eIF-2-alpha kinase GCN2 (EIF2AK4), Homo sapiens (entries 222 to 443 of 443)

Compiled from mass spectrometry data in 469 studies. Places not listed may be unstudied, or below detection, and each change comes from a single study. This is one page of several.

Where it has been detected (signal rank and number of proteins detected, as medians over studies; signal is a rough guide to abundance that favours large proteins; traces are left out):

- JeKo-1 cells [rank 3300 of 5500 (1 study)]
- Huh7 cells [rank 4100 of 8500 (4 studies, 3900 to 5000)]
- bronchial epithelial cells (Homo sapiens with Severe acute respiratory syndrome-related coronavirus) [rank 3300 of 5400 (1 study)]
- pleura [rank 3400 of 5500 (1 study)]
- ARPE-19 cells [rank 4100 of 8300 (1 study)]
- UM-UC-3 cells [rank 3300 of 5200 (1 study)]
- KG-1 cells [rank 3600 of 6000 (1 study)]
- MCF10A cells [rank 3900 of 7200 (5 studies, 1800 to 4800)]
- LNCaP AI cells [rank 3800 of 6700 (1 study)]
- KG-1a cells [rank 3600 of 6000 (1 study)]
- lung endothelial cells [rank 4300 of 8500 (1 study)]
- umbilical vein endothelial cells [rank 3700 of 6200 (2 studies, 3200 to 4200)]
- colorectal cancer organoids [rank 3700 of 6300 (2 studies, 3100 to 4300)]
- synovial fibroblasts [rank 3600 of 6000 (1 study)]
- SK-MEL-2 cells [rank 3800 of 6600 (1 study)]
- bronchial epithelial cells (Homo sapiens with Severe acute respiratory syndrome coronavirus 2) [rank 3400 of 5400 (1 study)]
- NCI-H1975 cells [rank 4200 of 7900 (1 study)]
- brain endothelial cells [rank 4300 of 8500 (1 study)]
- ES-2 cells [rank 3300 of 4800 (1 study)]
- MV4-11 cells [rank 4000 of 7000 (4 studies, 3600 to 4600)]
- HEK293T cells [rank 4000 of 7300 (15 studies, middle half 3700 to 4700)]
- pelvis bone marrow [rank 3500 of 5500 (1 study)]
- MCF7 cells [rank 4100 of 7300 (10 studies, middle half 2500 to 4900)]
- Flp-In T-REx 293 cells [rank 4400 of 8300 (1 study)]
- endothelial colony forming cells [rank 4400 of 8300 (1 study)]
- KCNR cells [rank 4500 of 8700 (1 study)]
- iPSC-derived endothelial cells [rank 4000 of 6700 (1 study)]
- HEL92.1.7 cells [rank 3700 of 5800 (1 study)]
- iPSC-derived macrophages [rank 4600 of 9100 (1 study)]
- blood outgrowth endothelial cells [rank 4400 of 8300 (1 study)]
- A431 cells [rank 4300 of 8000 (2 studies, 3300 to 5300)]
- SEM cells [rank 4400 of 8100 (1 study)]
- PNT1A cells [rank 3500 of 5300 (1 study)]
- Caco-2 cells (Homo sapiens with Severe acute respiratory syndrome coronavirus 2) [rank 4200 of 7400 (1 study)]
- IMR-90 cells [rank 4200 of 7500 (1 study)]
- HepG2 cells [rank 4300 of 7800 (9 studies, middle half 3800 to 4500)]
- heart left ventricle [rank 4000 of 6800 (2 studies, 3200 to 4900)]
- vertebra bone marrow [rank 3600 of 5400 (1 study)]
- cardiac endothelial cells [rank 4500 of 8400 (1 study)]
- UT-7 cells [rank 3800 of 5900 (1 study)]
- kidney endothelial cells [rank 4500 of 8500 (1 study)]
- liver endothelial cells [rank 4500 of 8400 (1 study)]
- SET-2 cells [rank 3800 of 5900 (1 study)]
- EA.hy926 cells [rank 4400 of 7900 (2 studies, 4300 to 4500)]
- SK-N-BE(2) cells [rank 4300 of 7600 (1 study)]
- aortic endothelial cells [rank 4600 of 8600 (1 study)]
- cervical squamous cell carcinoma cells [rank 3900 of 6300 (1 study)]
- NB4 cells [rank 3800 of 6000 (1 study)]
- OVCAR-8 cells [rank 4100 of 6600 (1 study)]
- CD4+ T cells [rank 4400 of 7700 (2 studies, 3900 to 4900)]
- BLM cells [rank 4400 of 7700 (1 study)]
- Ewing sarcoma cells [rank 4300 of 7300 (1 study)]
- OV231 cells [rank 4300 of 7200 (1 study)]
- MEG-01 cells [rank 4300 of 7300 (2 studies, 3900 to 4800)]
- SNU-423 cells [rank 4100 of 6600 (1 study)]
- patient-derived tumoroids [rank 4100 of 6600 (1 study)]
- HCCLM3 cells [rank 3900 of 5800 (1 study)]
- T-REx-293 cells [rank 4800 of 8900 (1 study)]
- BT-474 cells [rank 4000 of 6100 (3 studies, 3100 to 4500)]
- A549 cells [rank 4600 of 8000 (10 studies, middle half 3900 to 5000)]
- AML cells [rank 3900 of 5700 (2 studies, 3300 to 4500)]
- mobilized peripheral blood CD34+ cells [rank 4700 of 8300 (1 study)]
- Ewing sarcoma xenograft tumors (Homo sapiens with Mus musculus) [rank 3900 of 5600 (1 study)]
- HMC3 cells [rank 4700 of 8100 (2 studies, 4000 to 5400)]
- PANC-1 cells [rank 4100 of 6200 (2 studies, 3800 to 4500)]
- differentiated neural progenitor cells [rank 4000 of 5900 (1 study)]
- OPM-2 cells [rank 4700 of 8100 (1 study)]
- OCI-AML3 cells [rank 4100 of 6000 (1 study)]
- EOL-1 cells [rank 4000 of 5900 (1 study)]
- RC-K8 cells [rank 4700 of 7800 (1 study)]
- PEO1 cells [rank 4200 of 6300 (1 study)]
- prostate cancer cells [rank 5200 of 9600 (1 study)]
- RS4;11 cells [rank 4000 of 5800 (1 study)]
- SIG-M5 cells [rank 4100 of 5800 (1 study)]
- H460 cells [rank 4300 of 6500 (1 study)]
- TT cells [rank 4800 of 8100 (1 study)]
- MCF7 and T47D cells [rank 4600 of 7400 (1 study)]
- 293T cells [rank 4700 of 7600 (1 study)]
- HPAC cells [rank 4300 of 6100 (1 study)]
- KYSE-270 cells [rank 5000 of 8300 (1 study)]
- pancreas [rank 4400 of 6400 (1 study)]
- enteroids [rank 4400 of 6300 (1 study)]
- iPSC-derived dopaminergic neurons [rank 5200 of 8800 (1 study)]
- 293T cells (Homo sapiens with Severe acute respiratory syndrome coronavirus 2) [rank 4800 of 7600 (1 study)]
- iPSC-derived neurons [rank 4800 of 7500 (4 studies, 2900 to 5400)]
- hESC-derived organoids [rank 4700 of 7200 (1 study)]
- leukemic stem/progenitor cells [rank 4900 of 7800 (1 study)]
- HT-29 cells [rank 5300 of 9100 (3 studies, 1700 to 5800)]
- cardiac organoids [rank 4600 of 6600 (1 study)]
- lymphoma cell lines [rank 5400 of 9100 (1 study)]
- exocrine pancreas [rank 4600 of 6700 (1 study)]
- COR-L24 cells [rank 5200 of 8500 (1 study)]
- Calu-3 cells (Homo sapiens with Severe acute respiratory syndrome coronavirus 2) [rank 4900 of 7500 (2 studies, 4800 to 5000)]
- Calu-3 cells [rank 4900 of 7400 (2 studies, 4800 to 4900)]
- N/TERT-1 keratinocytes [rank 4700 of 6900 (1 study)]
- white matter [rank 4700 of 6900 (1 study)]
- SW620 cells [rank 4700 of 6800 (1 study)]
- pancreatic islets [rank 4800 of 6900 (1 study)]
- mammary xenograft tumor (Homo sapiens with Mus musculus) [rank 5200 of 8100 (1 study)]
- BE(2)-C cells [rank 5200 of 7400 (1 study)]
- ovarian tumor [rank 5900 of 8900 (1 study)]
- NCI-H660 cells [rank 6100 of 9500 (1 study)]
- prefrontal cortex [rank 5900 of 8500 (1 study)]
- Merkel cell carcinoma xenograft tumor (Homo sapiens with Mus musculus) [rank 7500 of 11000 (1 study)]

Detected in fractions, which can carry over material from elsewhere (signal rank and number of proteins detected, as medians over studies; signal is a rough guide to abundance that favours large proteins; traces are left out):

- fibroblasts, organelles [rank 620 of 6700 (1 study)]
- fibroblasts, organelles (Homo sapiens with Murine respirovirus) [rank 640 of 6700 (1 study)]
- fibroblasts, cytosol [rank 1400 of 6100 (1 study)]
- fibroblasts, cytosol (Homo sapiens with Murine respirovirus) [rank 1400 of 5900 (1 study)]
- fibroblasts, nucleus [rank 1800 of 6600 (1 study)]
- fibroblasts, nucleus (Homo sapiens with Murine respirovirus) [rank 1900 of 6600 (1 study)]

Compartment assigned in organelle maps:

- nucleus (UniProt gives cytoplasm) [U2OS cells, CFBE41o- cells]
- cytosol [NCI-H727 cells]
- ribosome [SGBS adipocytes]

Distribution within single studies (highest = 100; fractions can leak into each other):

- HCC1143 cells 100, MDA-MB-157 cells 99, SUM149PT cells 97, CAL-51 cells 88, down to MCF7 cells 48
- hepatic stellate cells 100, liver sinusoidal endothelial cells 94, Kupffer cells 20
- induced pluripotent stem cells 100, foreskin fibroblasts 71, embryoid bodies 44
- induced pluripotent stem cells 100, RKO cells 85, HT-29 cells 17
- TMD5 cells 100, MHH-CALL-2 cells 97, COG-LL-355h cells 87, MHH-CALL-4 cells 86, down to DND-41 cells 31
- SU.86.86 cells 100, TT cells 47, COR-L24 cells 42, KYSE-270 cells 38
- SK-MEL-147 cells 100, NCI-H2030 cells 99, SK-MEL-2 cells 81, A431 cells 74, down to MCF7 cells 20
- MIA PaCa-2 cells 100, Panc 10.05 cells 45, SW1990 cells 44, PANC-1 cells 32, down to AsPC-1 cells 12
- LNCaP cells 100, RKO cells 71, GAMG cells 69, Jurkat cells 64, down to MCF7 cells 7
- fractions of neural stem cells: cytosol 100, whole 87, nucleus 47
- fractions of HEK293T cells: REEP5-positive ER membrane vesicles 100, whole 58, microsomes 51

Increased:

- human 22Rv1 prostate cancer cells vs human RWPE-1 benign prostate epithelial cells | 22Rv1 prostate cancer cells vs benign RWPE-1 cells, both in MEM | 1.5× (n=3)
- primary B cells isolated from human peripheral blood and cultured | EBV infection (4 days) vs uninfected | 1.4× (n=3)
- primary B cells isolated from human peripheral blood and cultured | EBV infection (7 days) vs uninfected | 1.6× (n=3)
- primary B cells isolated from human peripheral blood and cultured | EBV infection (14 days) vs uninfected | 1.7× (n=3)
- primary B cells isolated from human peripheral blood and cultured | EBV infection (28 days) vs uninfected | 1.6× (n=3)
- brain microvessels isolated from post-mortem human cortex | development group (neonates and infants) vs children and adults | 3.3× (n=10)
- human HCT116 colorectal cancer cells | CSC-enriched spheroids in serum-free 3D culture vs adherent parental cells in serum-containing medium | 2.2× (n=3)
- human HEK293T cells | NDUFAF1 knockout vs wild type | 1.8× (n=3)
- human embryonic stem cell-derived skeletal muscle myotubes (GENEA016 line) differentiated in culture | testosterone, follistatin and myokine cocktail combined vs untreated | 2.5× (n=3)
- human embryonic stem cell-derived skeletal muscle myotubes (GENEA016 line) differentiated in culture | follistatin vs untreated | 2.5× (n=3)
- human induced pluripotent stem cells 201B7 vs human dermal fibroblasts HDF1388 in culture | iPSC 201B7 vs parental dermal fibroblasts | 2.2× (n=3)
- human LNCaP prostate cancer cells vs human RWPE-1 benign prostate epithelial cells | LNCaP prostate cancer cells vs benign RWPE-1 cells, both in MEM | 2.9× (n=3)
- human MHH-ES-1 Ewing sarcoma cells with doxycycline-inducible EWSR1-FLI1 shRNA | doxycycline-induced EWSR1-FLI1 knockdown vs untreated | 1.5× (n=3)
- human MM.1S multiple myeloma cells | YKL-06-102 (24 h) vs DMSO | 1.3× (n=2)
- human PANC-1 pancreatic cancer cells | PRLX-93936 (500 nM, 10 h) vs DMSO | 1.5× (n=3)
- human PC3 prostate cancer cells vs human RWPE-1 benign prostate epithelial cells | PC3 prostate cancer cells vs benign RWPE-1 cells, both in MEM | 2.5× (n=3)
- human RD-ES Ewing sarcoma cells with doxycycline-inducible EWSR1-FLI1 shRNA | doxycycline-induced EWSR1-FLI1 knockdown vs untreated | 2.1× (n=3)
- human RPE1 cells arrested in G1 with palbociclib | enlarged cells vs contact-inhibited cells, both in palbociclib for 6 days | 1.6× (n=3)
- human SH-SY5Y neuroblastoma cells | differentiated vs undifferentiated, wild type | 1.6× (n=3)

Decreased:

- human cerebral organoids derived from stem cells | day 43 vs day 0 of differentiation | 1.7× (n=4)
- human cerebral organoids derived from stem cells | day 70 vs day 0 of differentiation | 1.9× (n=4)
- human cerebral organoids derived from stem cells | day 120 vs day 0 of differentiation | 1.7× (n=4)
- 10-week cortical organoids differentiated from human induced pluripotent stem cells vs human induced pluripotent stem cells (UCLiOO017-A-1 line) | cortical organoids (IDMA medium) vs undifferentiated iPSCs | 19× (n=3)
- 10-week cortical organoids differentiated from human induced pluripotent stem cells vs human induced pluripotent stem cells (UCLiOO017-A-1 line) | cortical organoids (BrainPhys medium) vs undifferentiated iPSCs | 39× (n=3)
- CT5-3hTERT cancer-associated fibroblast spheroids | omipalisib vs DMSO | 1.5× (n=3)
- normal human dermal fibroblasts cultured in vitro | conversion into adipocyte-like cells vs non-converted fibroblasts | 1.9× (n=6)
- embryoid bodies differentiated from human hi12 iPSCs vs human hi12 induced pluripotent stem cells | embryoid bodies vs iPSCs | 2.3× (n=3)
- embryoid bodies differentiated from human H9 embryonic stem cells vs human H9 embryonic stem cells | embryoid body differentiation vs undifferentiated stem cells | 1.4× (n=3)
- embryoid bodies differentiated from human HS980 embryonic stem cells vs human HS980 embryonic stem cells | embryoid body differentiation vs undifferentiated stem cells | 1.3× (n=3)
- human FreeStyle 293-F (HEK293) suspension cells | AAV5 triple transfection (72 h) vs mock transfection | 8.6× (n=3)
- human HEK293T cells | MG132 vs DMSO in complete medium | 2× (n=4)
- human HEK293T cells | MG132 vs DMSO in cysteine-free medium | 1.8× (n=4)
- human HFF-1 foreskin fibroblasts | HCMV infection (72 h) vs mock, in wild-type cells | 1.8× (n=4)
- proliferative early-passage human IMR90 lung fibroblasts | DMAG-17 (3 days) vs untreated | 1.5× (n=3)
- human hiPSC-derived Ngn2-induced neurons vs human hiPSCs | Ngn2-induced neurons (18 days) vs hiPSCs | 3.9× (n=2)
- H9 human embryonic stem cells differentiating into induced neurons by NGN2 induction | day 1 vs day 0 of neuronal differentiation | 1.7× (n=2)
- H9 human embryonic stem cells differentiating into induced neurons by NGN2 induction | day 2 vs day 0 of neuronal differentiation | 1.9× (n=2)
- H9 human embryonic stem cells differentiating into induced neurons by NGN2 induction | day 4 vs day 0 of neuronal differentiation | 1.8× (n=2)
- H9 human embryonic stem cells differentiating into induced neurons by NGN2 induction | day 6 vs day 0 of neuronal differentiation | 2.1× (n=2); this study has 3 more such comparisons
- human iPSC-derived cells carrying doxycycline-inducible NGN2, cultured feeder-free | day 7 of neuronal induction vs undifferentiated iPSCs | 2.9× (n=3)
- human iPSC-derived cells carrying doxycycline-inducible NGN2, cultured feeder-free | day 14 of neuronal induction vs undifferentiated iPSCs | 2.1× (n=3)
- human induced pluripotent stem cells differentiated into keratinocytes in culture | day 17 of differentiation vs day 0 | 2.1× (n=5)
- human KOLF2.1J iPSCs differentiated into neurons in culture | day 3 of neuronal differentiation vs undifferentiated iPSCs | 2.2× (n=5)
- human KOLF2.1J iPSCs differentiated into neurons in culture | day 7 of neuronal differentiation vs undifferentiated iPSCs | 8.1× (n=5)
- human KOLF2.1J iPSCs differentiated into neurons in culture | day 10 of neuronal differentiation vs undifferentiated iPSCs | 6.8× (n=5)
- human KOLF2.1J iPSCs differentiated into neurons in culture | day 14 of neuronal differentiation vs undifferentiated iPSCs | 7× (n=5); this study has 2 more such comparisons
- human NGN3-inducible iPSC-derived neurons (NGN3m line) differentiated in culture | day 1 vs day 0 of doxycycline-induced NGN3 differentiation | 1.8× (n=3)
- human NGN3-inducible iPSC-derived neurons (NGN3m line) differentiated in culture | day 3 vs day 0 of doxycycline-induced NGN3 differentiation | 2.4× (n=3)
- human NGN3-inducible iPSC-derived neurons (NGN3m line) differentiated in culture | day 5 vs day 0 of doxycycline-induced NGN3 differentiation | 3.1× (n=3)
- human Ff-I01 iPSCs differentiated into hepatocyte-like cells in 2D culture | day 4 of differentiation vs day 0 iPSCs | 4.2× (n=2)
- human Ff-I01 iPSCs differentiated into hepatocyte-like cells in 2D culture | day 7 of differentiation vs day 0 iPSCs | 5.7× (n=3)
- human Ff-I01 iPSCs differentiated into hepatocyte-like cells in 2D culture | day 9 of differentiation vs day 0 iPSCs | 3.6× (n=3)
- human Ff-I01 iPSCs differentiated into hepatocyte-like cells in 2D culture | day 11 of differentiation vs day 0 iPSCs | 3.3× (n=3); this study has 3 more such comparisons
- human jejunal enteroids derived from adult stem cells | basal-out suspension culture vs Matrigel culture, both in differentiation medium for 6 days | 9.7× (n=4)
- human jejunal enteroids derived from adult stem cells | apical-out suspension culture vs Matrigel culture, both in differentiation medium for 6 days | 12× (n=4)
- immortalized human KM155C25 skeletal muscle satellite cells | differentiation day 3 (72 h) vs proliferating myoblasts (day -1) | 1.4× (n=3)
- immortalized human KM155C25 skeletal muscle satellite cells | differentiation day 4 (96 h) vs proliferating myoblasts (day -1) | 1.5× (n=3)
- human LN-229 glioblastoma cells stably expressing shRNA | HOTAIRM1 shRNA knockdown vs non-target shRNA | 1.7× (n=4)
- primary human myotubes differentiated in culture from skeletal muscle myoblasts in serum-free medium | day 10 vs day 1 of differentiation, with IGF1 | 1.5× (n=4)
- pancreatic cells differentiated in vitro from human embryonic stem cell line HUES8 | day 59 duct-like organoids vs day 13 pancreatic progenitors | 1.6× (n=3)
- human PaTu-8902 pancreatic cancer cells | 500 nM brequinar (7 days) vs DMSO | 1.6× (n=3)
- human PaTu-8902 pancreatic cancer cells | 5 uM brequinar (7 days) vs DMSO | 1.6× (n=3)
- human PC-3 prostate cancer cells | long-term zinc treatment vs untreated | 2.5× (n=3)

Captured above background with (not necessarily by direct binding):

- co-immunoprecipitations from human HEK293 cells | PLPBP co-immunoprecipitation vs control IgG | quantified only in PLPBP IP (n=4)
- XO44 kinase-probe pull-downs from human HEK293T cells | XO44 probe vs no probe | 7.2× (n=2)
- anti-AAK1 immunoprecipitates from human hTERT RPE1 cells | anti-AAK1 IP from wild-type vs AAK1 knockout cells | 4.1× (n=4)
- probe-labelled proteins enriched by NeutrAvidin pull-down from human Jurkat cells | probe XO44 (2 µM, 1 h) vs DMSO | 4.5× (n=3)
- human Group 3 medulloblastoma cells | NDP52 IP vs control IP, both irradiated | quantified only in NDP52 IP irradiated (n=3)
- streptavidin pull-downs of biotinylated proteins from human MRC-5/hTERT lung fibroblasts expressing TurboID fusions | IFNAR2-TurboID vs Lyn11-GFP-TurboID, both with IFN-α2 for 60 min | quantified only in IFNAR2 60 min (n=3)
- XO44 probe pull-downs from human MV4-11 cells | XO44 probe vs no-probe vehicle | 2.9× (n=2)
- XO44 probe pull-downs from human MV4-11 cells | XO44 probe vs no probe | 2.8× (n=2)
- XO44 probe pull-downs from human MV4-11 cells | 1 µM XO44 probe vs no probe (DMSO only) | quantified only in Probe only (n=2)

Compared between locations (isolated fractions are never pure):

- Homo sapiens CD4+ T cells | nucleus vs cytosol, resting cells | 2.4× lower (n=3)
- Homo sapiens CD4+ T cells | membrane/organelle fraction vs cytosol, resting cells | 2.2× lower (n=3)
- Homo sapiens | fibroblasts vs iPSCs | 1.4× lower (n=3)
- Homo sapiens | hepatic stellate cells vs hepatocytes | quantified only in Stellate cells (n=3)
- Homo sapiens | HT-29 cells vs iPSCs | 5.4× lower (n=3)
- Homo sapiens | HUVECs vs iPSCs | 2.6× lower (n=3)
- sorted cells of the IDH1-mutant astrocytoma-derived line LGG275 after growth factor withdrawal | CD44-negative GLAST-negative oligodendrocyte-like cells vs CD44-positive GLAST-positive astrocyte-like cells | quantified only in oligodendrocyte-like (n=3)
- extracellular vesicles from human MDA-MB-231 breast cancer cells | MoVes vs small EVs | 1.6× lower (n=3)
- human neural stem cells | nucleus vs whole cell input | 1.8× lower (n=4)
- human neural stem cells | nucleus vs cytosol | 2.2× lower (n=4)

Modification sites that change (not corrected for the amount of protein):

- K525 acetylation (Q9P2K8): human HAP1 cells | HDAC3 knockout with catalytically inactive HDAC3 vs wild type | 1.4× higher (n=3)
- S1040 phosphorylation (Q9P2K8): human RPE-1 retinal pigment epithelial cells | DYRK1A(WT)-SFB overexpression vs parental | 4.4× higher (n=4)
- S1040 phosphorylation (Q9P2K8): human RPE-1 retinal pigment epithelial cells | kinase-dead DYRK1A(K188R)-SFB vs wild-type DYRK1A-SFB overexpression | 3.7× lower (n=4)
- S1515 phosphorylation (Q9P2K8): human HaCaT cells | 10% serum (10 min) vs untreated | 68× higher (n=4)
- S205 phosphorylation (Q9P2K8): human cardiac myocytes (HCM) in culture | 10% serum (10 min) vs untreated | 3.9× higher (n=4)
- S230 phosphorylation (Q9P2K8): human cardiac myocytes (HCM) in culture | 10% serum (10 min) vs untreated | 13× lower (n=4)
- S230 phosphorylation (Q9P2K8): human pluripotent stem cells differentiating into cerebral organoids | 4 days vs 0 min of differentiation | 1.4× lower (n=4)
- S572 phosphorylation (Q9P2K8): human cardiac myocytes (HCM) in culture | 10% serum (10 min) vs untreated | 8.6× higher (n=4)
- S572 phosphorylation (Q9P2K8): human HaCaT cells | 10% serum (10 min) vs untreated | 16× higher (n=4)
- S572 phosphorylation (Q9P2K8): human ML-1 cells | 10% serum (10 min) vs untreated | 26× higher (n=4)
- S672 phosphorylation (Q9P2K8): human pluripotent stem cells differentiating into cerebral organoids | 4 days vs 0 min of differentiation | 1.4× lower (n=4)
- T667 phosphorylation (Q9P2K8): human RPE-1 retinal pigment epithelial cells | DYRK1A(WT)-SFB overexpression vs parental | 1.5× higher (n=4)
- T667 phosphorylation (Q9P2K8): human RPE-1 retinal pigment epithelial cells | kinase-dead DYRK1A(K188R)-SFB vs wild-type DYRK1A-SFB overexpression | 1.5× lower (n=4)
- T667 phosphorylation (Q9P2K8): human skin-derived mast cells cultured from skin | SCF (8 min) vs untreated | 1.9× higher (n=3)
- T667 phosphorylation (Q9P2K8): human skin-derived mast cells cultured from foreskin tissue | SCF (8 min) vs untreated | 1.9× higher (n=3)
- T899 phosphorylation (Q9P2K8): human cardiac myocytes (HCM) in culture | 10% serum (10 min) vs untreated | 3× lower (n=4)